## ttdA – L(+)-tartrate dehydratase subunit alpha, Escherichia coli

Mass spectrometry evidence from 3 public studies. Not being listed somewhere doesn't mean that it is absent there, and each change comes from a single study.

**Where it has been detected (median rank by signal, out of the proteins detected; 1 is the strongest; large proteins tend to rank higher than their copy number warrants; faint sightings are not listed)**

cultured cells (Escherichia coli with Eggerthella lenta): #88 of 1300 (1 study)

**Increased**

tolC ybjP double deletion vs wild type, stationary phase — Escherichia coli BW25113 cells grown in Mueller Hinton broth, stationary phase — 1.6-fold (n=3)

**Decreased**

90 min outgrowth vs stationary phase (0 min) — Escherichia coli K-12 cells growing in LB — 7-fold (n=2)